Title: Proteins in the chromatin fraction of G2-arrested chicken DT40 cells expressing Halo-tagged SMC3 (1 to 419 of 4193)

Chicken DT40 B-lymphoma cells whose only CDK1 is an analog-sensitive version were held at the G2/M boundary with the ATP-analog inhibitor 1NM-PP1, which blocks mitotic entry. These cells carry a Halo tag on SMC3, a core subunit of cohesin, the ring-shaped SMC complex that extrudes chromatin loops and holds sister chromatids together. Chromatin was isolated by chromatin enrichment for proteomics (ChEP), in which cells are formaldehyde-crosslinked and chromatin is washed under stringent conditions before digestion.

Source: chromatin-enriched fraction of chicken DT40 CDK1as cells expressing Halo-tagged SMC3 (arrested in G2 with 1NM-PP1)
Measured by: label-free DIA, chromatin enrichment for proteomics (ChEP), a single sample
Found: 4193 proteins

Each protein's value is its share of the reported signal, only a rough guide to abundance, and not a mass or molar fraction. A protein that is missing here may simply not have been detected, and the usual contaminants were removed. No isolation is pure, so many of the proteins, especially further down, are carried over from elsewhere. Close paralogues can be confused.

H2B-VIII – Histone H2B 8 — 12%
H2A-IX – Histone H2A.J — 12%
H3-I – Histone H3.2 — 8.8%
HIST1H110 – Histone cluster 1, H1.10 (similar to human histone cluster 1, class H1s) — 4.2%
H4-I – Histone H4 — 2.5%
PPIA – Peptidyl-prolyl cis-trans isomerase — 0.78%
RPS27A – Ubiquitin-ribosomal protein eS31 fusion protein — 0.61%
H2AZ2 – Histone H2A.V — 0.59%
ACTG1 – Actin, cytoplasmic 2 — 0.57%
NCL – Nucleolin — 0.55%
GAPDH – Glyceraldehyde-3-phosphate dehydrogenase — 0.38%
HNRNPA2B1 – Heteroous nuclear ribonucleoprotein A2/B1 — 0.37%
SRSF6 – Serine and arginine rich splicing factor 6 — 0.35%
NPM1 – Nucleophosmin — 0.34%
LOC100857858 – Tubulin alpha chain — 0.33%
TRAP1 – TNF receptor associated protein 1 — 0.32%
EEF1A – Elongation factor 1-alpha 1 — 0.32%
TOP2A – DNA topoisomerase 2 — 0.32%
SFPQ – Splicing factor proline and glutamine rich — 0.31%
DDX5 – Probable ATP-dependent RNA helicase DDX5 — 0.29%
PKLR – Pyruvate kinase — 0.28%
HNRNPM – Heteroous nuclear ribonucleoprotein M — 0.27%
KHSRP – Far upstream element-binding protein 2 — 0.27%
HNRNPDL – Heterogeneous nuclear ribonucleoprotein D-like — 0.27%
HSP90AA1 – Heat shock protein HSP 90-alpha — 0.26%
P08288 – Histone H1.11R — 0.24%
HNRNPH1 – Heteroous nuclear ribonucleoprotein H1 — 0.24%
H2B-VII – Histone H2B 7 — 0.24%
HSPA8 – Heat shock 70kDa protein 8 — 0.23%
TUBA1A – Tubulin alpha 1a — 0.23%
HNRNPU – Heterogeneous nuclear ribonucleoprotein U — 0.23%
HNRNPA3 – Heterogeneous nuclear ribonucleoprotein A3 — 0.23%
HNRNPA1 – Heteroous nuclear ribonucleoprotein A1 — 0.22%
TUBB2A – Tubulin beta chain — 0.22%
SRSF7 – SRSF7 factor — 0.2%
DDX21 – RNA helicase — 0.19%
HNRNPC – RRM domain-containing protein — 0.18%
EIF4A3 – Eukaryotic initiation factor 4A-III — 0.18%
EIF4A2 – Eukaryotic initiation factor 4A-II — 0.18%
TUBB4B – Tubulin beta chain — 0.18%
PRDX1 – Peroxiredoxin-1 — 0.17%
ENO1 – Alpha-enolase — 0.16%
RAN – GTP-binding nuclear protein Ran — 0.16%
RPS14 – Ribosomal protein S14 — 0.16%
PGK – Phosphoglycerate kinase — 0.16%
HMGB1 – High mobility group protein B1 — 0.15%
DDX24 – ATP-dependent RNA helicase — 0.15%
PTBP1 – Polypyrimidine tract-binding protein 1 — 0.15%
RBMXL3 – Heterogeneous nuclear ribonucleoprotein A0 — 0.14%
RPS16 – Small ribosomal subunit protein uS9 — 0.14%
SSRP1 – FACT complex subunit SSRP1 — 0.14%
MCM6 – DNA replication licensing factor MCM6 — 0.13%
NONO – Non-POU domain containing, octamer-binding — 0.13%
PCBP2 – Poly(rC) binding protein 2 — 0.13%
MCM2 – DNA replication licensing factor MCM2 — 0.13%
HMGN2 – Non-histone chromosomal protein HMG-17 — 0.13%
MCM5 – DNA replication licensing factor MCM5 — 0.13%
H2AFX – Histone H2A — 0.13%
MATR3 – Matrin 3 — 0.13%
SRSF1 – Serine/arginine-rich splicing factor 1 — 0.13%
SRSF3 – Serine and arginine rich splicing factor 3 — 0.12%
AHCY – Adenosylhomocysteinase — 0.12%
SUMO1 – Small ubiquitin-related modifier 1 — 0.12%
MKI67 – FHA domain-containing protein — 0.12%
MIER1 – Mesoderm induction early response protein 1 — 0.12%
LMNB2 – Lamin B2 — 0.12%
YY2 – YY2 transcription factor — 0.12%
SF3B3 – Splicing factor 3B subunit 3 — 0.11%
LMNB1 – Lamin B1 — 0.11%
CHD4 – DNA helicase — 0.11%
DDX39B – Spliceosome RNA helicase DDX39B — 0.11%
HS1BP3 – HCLS1 binding protein 3 — 0.11%
TP53 – Cellular tumor antigen p53 — 0.11%
IK – IK cytokine — 0.11%
CCDC82 – Coiled-coil domain containing 82 — 0.11%
WDR75 – WD repeat domain 75 — 0.11%
TOP1 – DNA topoisomerase I — 0.11%
EEF2 – Eukaryotic translation elongation factor 2 — 0.11%
SNW1 – SNW domain-containing protein 1 — 0.11%
HMGB3 – High mobility group protein B3 — 0.11%
THRAP3 – Thyroid hormone receptor associated protein 3 — 0.11%
CWC15 – CWC15 spliceosome associated protein homolog — 0.11%
HNRNPR – Heteroous nuclear ribonucleoprotein R — 0.11%
ACIN1 – SAP domain-containing protein — 0.1%
PARP1 – Poly [ADP-ribose] polymerase — 0.1%
MCM3 – DNA replication licensing factor MCM3 — 0.1%
DHX15 – RNA helicase — 0.099%
RPRD1B – Regulation of nuclear pre-mRNA domain containing 1B — 0.098%
RPL22 – Large ribosomal subunit protein eL22 — 0.098%
THYN1 – Thymocyte nuclear protein 1 — 0.096%
NOLC1 – Nucleolar and coiled-body phosphoprotein 1 — 0.096%
PBRM1 – Polybromo 1 — 0.096%
SMC1 – Structural maintenance of chromosomes protein — 0.096%
DDX17 – DEAD-box helicase 17 — 0.095%
GTPBP4 – GTP binding protein 4 — 0.095%
RRS1 – Ribosome biogenesis regulatory protein — 0.094%
PSPC1 – Paraspeckle component 1 — 0.093%
HNRNPK – Heterogeneous nuclear ribonucleoprotein K — 0.093%
WAPL – WAPL cohesin release factor — 0.091%
PRPF19 – Pre-mRNA-processing factor 19 — 0.091%
CCT2 – T-complex protein 1 subunit beta — 0.09%
P09244 – Tubulin beta-7 chain — 0.088%
PRPF8 – Pre-mRNA processing factor 8 — 0.087%
PCNA – Proliferating cell nuclear antigen — 0.086%
RUVBL1 – RuvB-like helicase — 0.086%
A0A8V0X2U7 – FACT complex subunit — 0.086%
RBM14 – RNA binding motif protein 14 — 0.084%
TRA2A – Transformer 2 alpha homolog — 0.083%
MCM4 – DNA replication licensing factor MCM4 — 0.083%
KPNB1 – Karyopherin subunit beta 1 — 0.082%
P08284 – Histone H1.01 — 0.082%
VRK1 – VRK serine/threonine kinase 1 — 0.081%
AQR – Aquarius intron-binding spliceosomal factor — 0.081%
LBR – Delta(14)-sterol reductase LBR — 0.081%
HSP90B1 – Endoplasmin — 0.08%
CCT5 – T-complex protein 1 subunit epsilon — 0.08%
SRSF5A – Serine/arginine-rich splicing factor 5a — 0.08%
SF3B1 – Splicing factor 3b subunit 1 — 0.079%
HNRNPH3 – Heteroous nuclear ribonucleoprotein H3 — 0.078%
TCERG1 – Transcription elongation regulator 1 — 0.077%
NPM3 – Nucleophosmin/nucleoplasmin 3 — 0.077%
DDX47 – RNA helicase — 0.077%
RBM22 – Pre-mRNA-splicing factor RBM22 — 0.077%
LOC107050620 – CWF21 domain-containing protein — 0.077%
ARID1B – AT-rich interaction domain 1B — 0.076%
RCC1 – Regulator of chromosome condensation 1 — 0.076%
KRT19 – Keratin, type I cytoskeletal 19 — 0.076%
TMPO – Thymopoietin — 0.075%
U2AF1 – U2 small nuclear RNA auxiliary factor 1 — 0.074%
MRI1 – Methylthioribose-1-phosphate isomerase — 0.074%
PRPF6 – Pre-mRNA-processing factor 6 — 0.071%
TPR – Nucleoprotein TPR — 0.071%
TPX2 – TPX2, microtubule nucleation factor — 0.071%
A0A8V0X950 – rRNA 2'-O-methyltransferase fibrillarin — 0.071%
EIF5A1 – Eukaryotic translation initiation factor 5A-1 — 0.071%
TKTL1 – Transketolase — 0.071%
RBMXL1 – RNA binding motif protein, X-linked like 1 — 0.07%
MACROH2A1 – Core histone macro-H2A.1 — 0.07%
SRSF10 – Serine/arginine-rich splicing factor 10 — 0.069%
A0A8V0Y1R2 – Ribonucloprotein — 0.069%
ANP32A – Acidic leucine-rich nuclear phosphoprotein 32 family member — 0.069%
CPSF6 – Cleavage and polyadenylation specificity factor subunit 6 — 0.068%
CCT4 – T-complex protein 1 subunit delta — 0.068%
SRSF2 – Serine/arginine-rich splicing factor 2 — 0.068%
PPP1CA – Serine/threonine-protein phosphatase — 0.068%
TCOF1 – Treacle ribosome biosis factor 1 — 0.067%
SF3A1 – Splicing factor 3a subunit 1 — 0.066%
GATAD2A – GATA zinc finger domain containing 2A — 0.065%
HP1BP3 – Heterochromatin protein 1-binding protein 3 — 0.065%
RPS3A – Small ribosomal subunit protein eS1 — 0.064%
KIF4B – Kinesin family member 4B — 0.064%
HNRNPAB – Heteroous nuclear ribonucleoprotein A/B — 0.063%
CDC5L – Cell division cycle 5 like — 0.061%
DDX46 – ATP-dependent RNA helicase — 0.061%
IKZF1 – IKAROS family zinc finger 1 — 0.061%
TLN1 – Talin 1 — 0.06%
THOC7 – THO complex subunit 7 homolog — 0.06%
LOC107051197 – Peter pan homolog — 0.059%
RPS11 – Ribosomal protein S11 — 0.059%
DEK – DEK proto-onco — 0.059%
MVD – Diphosphomevalonate decarboxylase — 0.059%
RPS20 – Small ribosomal subunit protein uS10 — 0.059%
USP36 – Ubiquitin specific peptidase 36 — 0.059%
NUP153 – Nucleoporin 153 — 0.058%
ATF7IP – Activating transcription factor 7-interacting protein 1 — 0.058%
SNRPB – Small nuclear ribonucleoprotein-associated protein B' — 0.058%
MYBBP1A – MYB binding protein 1a — 0.058%
SAFB – Uncharacterized protein — 0.058%
P08285 – Histone H1.03 — 0.058%
TRA2B – Transformer 2 beta homolog — 0.057%
DUT – Deoxyuridine 5'-triphosphate nucleotidohydrolase — 0.057%
RPL4 – Ribosomal protein L4 — 0.057%
DSTN – Destrin — 0.057%
RBM12B – RNA binding motif protein 12B — 0.056%
NOP56 – Nucleolar protein 56 — 0.056%
CCT3 – T-complex protein 1 subunit gamma — 0.056%
NOP58 – NOP58 ribonucleoprotein — 0.056%
NUP210 – Nucleoporin 210 — 0.055%
SRSF4 – Serine and arginine rich splicing factor 4 — 0.055%
STIP1 – Stress-induced-phosphoprotein 1 — 0.055%
CDK10 – Cyclin dependent kinase 10 — 0.055%
UBE2I – SUMO-conjugating enzyme UBC9 — 0.055%
RNASEH2B – Ribonuclease H2 subunit B — 0.054%
DDX27 – RNA helicase — 0.054%
A0A8V0X009 – FACT complex subunit Spt16 N-terminal lobe domain-containing protein — 0.054%
PNN – Pinin — 0.054%
UBE2D3 – Ubiquitin conjugating enzyme E2 D3 — 0.054%
LOC100859276 – RNA binding motif protein 4B — 0.054%
ZNF326 – DBIRD complex subunit ZNF326 — 0.053%
FEN1 – Flap endonuclease 1 — 0.053%
SMARCA2 – SWI/SNF related, matrix associated, actin dependent regulator of chromatin, subfamily a, member 2 — 0.053%
DKC1 – Dyskerin pseudouridine synthase 1 — 0.053%
MYEF2 – Myelin expression factor 2 — 0.052%
PRPF4 – Pre-mRNA processing factor 4 — 0.052%
RBBP4 – Histone-binding protein RBBP4 — 0.052%
SUMO2 – Small ubiquitin-related modifier 2 — 0.052%
NUSAP1 – Nucleolar and spindle-associated protein 1 — 0.052%
RBM23 – RNA binding motif protein 39 — 0.051%
DAZAP1 – DAZ associated protein 1 — 0.051%
LOC101749377 – Heterogeneous nuclear ribonucleoprotein L — 0.051%
NME1 – Nucleoside diphosphate kinase — 0.051%
SNRNP200 – Activating signal cointegrator 1 complex subunit 3 — 0.051%
A0A8V0X5A6 – MCM N-terminal domain-containing protein — 0.051%
ALYREF – Aly/REF export factor — 0.051%
CCT7 – T-complex protein 1 subunit eta — 0.051%
CSTF2 – Cleavage stimulation factor subunit 2 — 0.051%
CLIC2 – Chloride intracellular channel protein — 0.05%
NOP2 – NOP2 nucleolar protein — 0.05%
RPS3 – DNA-(apurinic or apyrimidinic site) lyase — 0.05%
PTPN1 – Tyrosine-protein phosphatase non-receptor type 1 — 0.05%
MBNL1 – Muscleblind like splicing regulator 1 — 0.05%
CCT8 – T-complex protein 1 subunit theta — 0.05%
RPL10 – Large ribosomal subunit protein uL16 — 0.05%
CCAR1 – Cell division cycle and apoptosis regulator 1 — 0.05%
KIF20A – Kinesin-like protein — 0.05%
LDHB – L-lactate dehydrogenase B chain — 0.049%
RPS23 – Small ribosomal subunit protein uS12 — 0.049%
RPL27A – Large ribosomal subunit protein uL15 — 0.048%
KHDRBS1 – KH RNA binding domain containing, signal transduction associated 1 — 0.048%
DDX3X – RNA helicase — 0.048%
RPL13 – Large ribosomal subunit protein eL13 — 0.048%
KPNA2 – Importin subunit alpha — 0.048%
RACK1 – Small ribosomal subunit protein RACK1 — 0.048%
PPIG – peptidylprolyl isomerase — 0.047%
BRD2 – Bromodomain-containing protein 2 — 0.047%
DIS3 – DIS3 homolog, exosome endoribonuclease and 3'-5' exoribonuclease — 0.047%
KIFC1 – Kinesin-like protein — 0.047%
RPL3 – Large ribosomal subunit protein uL3 — 0.046%
HSPA9 – Stress-70 protein, mitochondrial — 0.046%
PABPC1 – Polyadenylate-binding protein — 0.046%
ACLY – ATP-citrate synthase — 0.046%
PTGES3 – Prostaglandin E synthase 3 — 0.046%
SSB – Sjogren syndrome antigen B — 0.046%
HMGN1 – High mobility group nucleosome binding domain 1 — 0.046%
DNTTIP2 – Deoxynucleotidyltransferase terminal interacting protein 2 — 0.046%
DDB1 – DNA damage-binding protein 1 — 0.045%
LOC121111746 – H1.10 linker histone — 0.045%
MSH6 – DNA mismatch repair protein — 0.045%
BRIX1 – Ribosome biogenesis protein BRX1 homolog — 0.045%
SNRPD3 – Small nuclear ribonucleoprotein Sm D3 — 0.045%
RTF1 – RTF1 homolog, Paf1/RNA polymerase II complex component — 0.045%
GMPS – GMP synthase (glutamine-hydrolyzing) — 0.045%
CTR9 – CTR9 homolog, Paf1/RNA polymerase II complex component — 0.045%
CBR4 – 3-ketoacyl-[acyl-carrier-protein] reductase beta subunit — 0.044%
RBM3 – Cold-inducible RNA-binding protein — 0.044%
NOL6 – Nucleolar protein 6 — 0.044%
MDN1 – Midasin — 0.044%
SMC3 – Structural maintenance of chromosomes protein — 0.044%
SMARCC1 – SWI/SNF related, matrix associated, actin dependent regulator of chromatin subfamily c member 1 — 0.044%
DLGAP5 – DLG associated protein 5 — 0.044%
PDCD11 – Programmed cell death 11 — 0.044%
RRP1B – Ribosomal RNA processing 1B — 0.044%
A0A8V0XEJ0 – Ig-like domain-containing protein — 0.044%
RBM8A – RNA binding motif protein 8A — 0.043%
RCC2 – Regulator of chromosome condensation 2 — 0.043%
USP14 – Ubiquitin carboxyl-terminal hydrolase — 0.043%
UTP18 – UTP18 small subunit processome component — 0.043%
HSPD1 – 60 kDa heat shock protein, mitochondrial — 0.043%
CCNB3 – Cyclin B3 — 0.043%
IKZF3 – IKAROS family zinc finger 3 — 0.043%
AACS – Acetoacetyl-CoA synthetase — 0.043%
TCP1 – T-complex protein 1 subunit alpha — 0.043%
UBA52 – Ubiquitin-ribosomal protein eL40 fusion protein — 0.042%
FUBP1 – Far upstream element binding protein 1 — 0.042%
ASNS – Asparagine synthetase [glutamine-hydrolyzing] — 0.042%
SF3A3 – Splicing factor 3a subunit 3 — 0.042%
RPL35A – Large ribosomal subunit protein eL33 — 0.042%
LOC121107213 – Borealin — 0.042%
PUF60 – Poly(U) binding splicing factor 60 — 0.042%
LIG1 – DNA ligase 1 — 0.041%
BOP1 – Ribosome biogenesis protein BOP1 — 0.041%
MSH2 – DNA mismatch repair protein — 0.041%
LOC776067 – RAN binding protein 2 — 0.041%
CAD – CAD protein — 0.041%
EIF4H – Eukaryotic translation initiation factor 4H — 0.041%
RSL1D1 – Ribosomal L1 domain containing 1 — 0.041%
HMGB2 – High mobility group protein B2 — 0.04%
RPL11 – Large ribosomal subunit protein uL5 — 0.04%
NAT10 – RNA cytidine acetyltransferase — 0.04%
SMARCA5 – SWI/SNF related, matrix associated, actin dependent regulator of chromatin, subfamily a, member 5 — 0.04%
CTBPL – C-terminal binding protein-like — 0.04%
COIL – Coilin — 0.04%
POLD2 – DNA polymerase delta subunit 2 — 0.04%
SKIV2L2 – Ski2 like RNA helicase 2 — 0.04%
MRTO4 – Ribosome assembly factor mrt4 — 0.04%
CHD9 – DNA helicase — 0.04%
BMS1 – BMS1, ribosome biosis factor — 0.04%
PSIP1 – Lens epithelium-derived growth factor — 0.039%
A0A8V0ZTG3 – Death domain-containing protein — 0.039%
TCEA1 – Transcription elongation factor — 0.039%
NUP160 – Nucleoporin 160 — 0.039%
CHRAC1 – Transcription factor CBF/NF-Y/archaeal histone domain-containing protein — 0.039%
NUP93 – Nuclear pore complex protein Nup93 — 0.039%
SLC37A4 – Small ribosomal subunit protein eS25 — 0.039%
IMP3 – IMP U3 small nucleolar ribonucleoprotein 3 — 0.039%
KRR1 – KRR1 small subunit processome component — 0.039%
HDAC1 – Histone deacetylase 1 — 0.039%
MTA2 – Metastasis associated 1 family member 2 — 0.038%
EFTUD2 – 116 kDa U5 small nuclear ribonucleoprotein component — 0.038%
CDK1 – Cyclin-dependent kinase 1 — 0.038%
DNAJC9 – DnaJ heat shock protein family (Hsp40) member C9 — 0.038%
SCARA5 – Scavenger receptor class A member 5 — 0.038%
BUB3 – Mitotic checkpoint protein BUB3 — 0.038%
PLK1 – Serine/threonine-protein kinase PLK — 0.038%
PDS5A – PDS5 cohesin associated factor A — 0.038%
DNAJC8 – DnaJ heat shock protein family (Hsp40) member C8 — 0.038%
TRRAP – Transformation/transcription domain associated protein — 0.038%
ATP5S – ATP synthase, H+ transporting, mitochondrial Fo complex subunit s (factor B) — 0.038%
A0A8V0X0T8 – Eukaryotic translation elongation factor 1 gamma — 0.038%
FKBP4 – peptidylprolyl isomerase — 0.038%
DDX18 – ATP-dependent RNA helicase — 0.037%
UTP25 – U3 small nucleolar RNA-associated protein 25 homolog — 0.037%
SRRM1 – Serine/arginine repetitive matrix protein 1 — 0.037%
ECT2 – Epithelial cell transforming 2 — 0.037%
PGAM1 – Phosphoglycerate mutase 1 — 0.037%
RPL30 – Large ribosomal subunit protein eL30 — 0.037%
PES1 – Pescadillo homolog — 0.037%
HELLS – Helicase, lymphoid specific — 0.037%
RPL23 – Large ribosomal subunit protein uL14 — 0.036%
MAGOH – Protein mago nashi homolog — 0.036%
POLA1 – DNA polymerase — 0.036%
MBD3 – Methyl-CpG binding domain protein 3 — 0.036%
SNRPD1 – Small nuclear ribonucleoprotein Sm D1 — 0.036%
RPS8 – 40S ribosomal protein S8 — 0.036%
RPL5 – Large ribosomal subunit protein uL18 — 0.036%
XPO1 – Exportin 1 — 0.036%
CCDC12 – Coiled-coil domain containing 12 — 0.036%
FAM208B – Transcription activation suppressor family member 2 — 0.036%
HSPA4L – Heat shock protein family A (Hsp70) member 4 like — 0.036%
RBM12 – RNA binding motif protein 12 — 0.036%
LOC121108097 – RNA helicase — 0.036%
FUBP3 – Far upstream element binding protein 3 — 0.035%
LOC423693 – RNA helicase — 0.035%
PRPF38A – Pre-mRNA-splicing factor 38A — 0.035%
SON – SON DNA and RNA binding protein — 0.035%
RRP12 – Ribosomal RNA processing 12 homolog — 0.035%
HDGF – Heparin binding growth factor — 0.035%
UPF1 – UPF1 RNA helicase and ATPase — 0.035%
USP5 – Ubiquitin carboxyl-terminal hydrolase — 0.034%
BTAF1 – B-TFIID TATA-box binding protein associated factor 1 — 0.034%
OXSR1 – Serine/threonine-protein kinase OSR1 — 0.034%
PRKDC – DNA-dependent protein kinase catalytic subunit — 0.034%
LUC7L2 – LUC7 like 2, pre-mRNA splicing factor — 0.034%
IRF4 – Interferon regulatory factor 4 — 0.034%
SUV39H2 – Histone-lysine N-methyltransferase SUV39H2 — 0.034%
ZNF207 – Zinc finger protein 207 — 0.034%
NCOR2 – Nuclear receptor corepressor 2 — 0.033%
BRCA1 – RING-type E3 ubiquitin transferase — 0.033%
SFMBT1 – Scm like with four mbt domains 1 — 0.033%
TNPO1 – Transportin 1 — 0.033%
EHMT1 – Euchromatic histone lysine methyltransferase 1 — 0.033%
CCT6 – T-complex protein 1 subunit zeta — 0.033%
EBNA1BP2 – EBNA1 binding protein 2 — 0.033%
NUP214 – Nucleoporin 214 — 0.033%
WDR12 – Ribosome biogenesis protein WDR12 — 0.033%
GEMIN5 – Gem nuclear organelle associated protein 5 — 0.033%
INCENP – Inner centromere protein — 0.033%
P08287 – Histone H1.11L — 0.033%
RFC1 – Replication factor C subunit 1 — 0.033%
A0A8V1AAU9 – Glycine--tRNA ligase — 0.033%
SGO1 – Shugoshin 1 — 0.033%
PRPF4B – Serine/threonine-protein kinase PRP4 homolog — 0.032%
ATRX – DNA helicase — 0.032%
MORC1 – MORC family CW-type zinc finger 2 — 0.032%
PLRG1 – Pleiotropic regulator 1 — 0.032%
SAFB2 – SAFB1 factor — 0.032%
DUS3L – tRNA-dihydrouridine(47) synthase — 0.032%
CNBP – CCHC-type zinc finger nucleic acid binding protein — 0.032%
RPL7 – Large ribosomal subunit protein uL30 — 0.032%
SNRPGP15 – Small nuclear ribonucleoprotein G — 0.032%
NUP98 – Nuclear pore complex protein Nup98-Nup96 — 0.032%
RPL12 – Large ribosomal subunit protein uL11 — 0.032%
ZC3H18 – Zinc finger CCCH-type containing 18 — 0.032%
DNMT1 – DNA (cytosine-5)-methyltransferase — 0.032%
ATIC – Bifunctional purine biosynthesis protein ATIC — 0.032%
SUPT5H – Transcription elongation factor SPT5 — 0.032%
U2SURP – U2 snRNP associated SURP domain containing — 0.031%
RPA1 – Replication protein A 70 kDa DNA-binding subunit — 0.031%
CDK13 – Cyclin dependent kinase 13 — 0.031%
USP10 – Ubiquitin carboxyl-terminal hydrolase 10 — 0.031%
NAMPTP1 – Nicotinamide phosphoribosyltransferase — 0.031%
SUPT6H – Transcription elongation factor spt6 — 0.031%
RFC4 – Replication factor C subunit 4 — 0.031%
HAT1 – Histone acetyltransferase type B catalytic subunit — 0.031%
BRWD1 – Bromodomain and WD repeat domain containing 1 — 0.031%
RBM6 – RNA binding motif protein 6 — 0.031%
SMCHD1 – Structural maintenance of chromosomes flexible hinge domain containing 1 — 0.031%
SNRPE – Small nuclear ribonucleoprotein E — 0.031%
INO80 – Chromatin-remodeling ATPase INO80 — 0.031%
NUP205 – Nucleoporin 205 — 0.031%
cdk6 – Cyclin dependent kinase 6 — 0.031%
IMP4 – IMP4 homolog, U3 small nucleolar ribonucleoprotein — 0.031%
ACTL6A – Actin like 6A — 0.031%
FTSJ3 – pre-rRNA 2'-O-ribose RNA methyltransferase FTSJ3 — 0.031%
RPS27L – 40S ribosomal protein S27 — 0.031%
ZC3H14 – Zinc finger CCCH domain-containing protein 14 — 0.031%
LOC107056305 – DNA-directed RNA polymerase — 0.031%
POLR2J – DNA-directed RNA polymerase RBP11-like dimerisation domain-containing protein — 0.03%
HSPH1 – Heat shock protein 105 kDa — 0.03%
WBP11 – WW domain-binding protein 11 — 0.03%
NQO1 – NAD(P)H dehydrogenase [quinone] 1 — 0.03%
UTP20 – UTP20 small subunit processome component — 0.03%
RPL10A – Ribosomal protein — 0.03%
RPL6 – 60S ribosomal protein L6 — 0.03%
ELAVL1 – ELAV-like protein — 0.03%
ZNF706 – Zinc finger protein 706 — 0.03%
UBR5 – Ubiquitin protein ligase E3 component n-recognin 5 — 0.03%
RBM25 – RNA binding motif protein 25 — 0.03%
UHRF1 – E3 ubiquitin-protein ligase UHRF — 0.03%
DHX38 – RNA helicase — 0.03%
TARDBP – TAR DNA-binding protein 43 — 0.03%
LYPLA2 – palmitoyl-protein hydrolase — 0.03%
NUP133 – Nucleoporin 133 — 0.03%
HPF1 – Histone PARylation factor 1 — 0.03%
RBM33 – RNA binding motif protein 33 — 0.03%
RNF20 – E3 ubiquitin protein ligase — 0.03%
CBX3 – Chromobox 3 — 0.029%
KTN1 – Kinectin — 0.029%
TOP2B – DNA topoisomerase 2 — 0.029%

Core histones and linker histone H1 lead the list, followed by nucleolar proteins such as nucleolin and nucleophosmin, many hnRNPs and SR splicing factors, and DNA topoisomerase II alpha, as expected for crosslinked chromatin. Glycolytic enzymes, actin and tubulins also rank high, so the fraction carries some cytoplasmic material.